**GPI alpha-1,4-mannosyltransferase I, catalytic subunit (Pigm) in Rattus norvegicus**

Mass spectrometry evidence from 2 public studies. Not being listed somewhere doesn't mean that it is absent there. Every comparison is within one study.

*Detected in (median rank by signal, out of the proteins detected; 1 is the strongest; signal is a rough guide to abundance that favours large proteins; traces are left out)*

- INS-1E cells; #4300 of 10000 (1 study)
- cultured neuronal cells; #4100 of 6300 (1 study)

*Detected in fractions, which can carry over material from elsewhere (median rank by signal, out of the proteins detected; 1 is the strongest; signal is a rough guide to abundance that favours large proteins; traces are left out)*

- INS-1E cells, membranes; #2300 of 9300 (1 study)

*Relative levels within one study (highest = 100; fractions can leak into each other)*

- fractions of INS-1E cells: membranes 100, whole 39, nucleus 22

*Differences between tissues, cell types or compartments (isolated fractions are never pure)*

- membrane fraction vs total lysate [Rattus norvegicus INS-1E cells]: 2.1-fold higher (n=3)
- nucleus vs total lysate [Rattus norvegicus INS-1E cells]: 1.9-fold lower (n=3)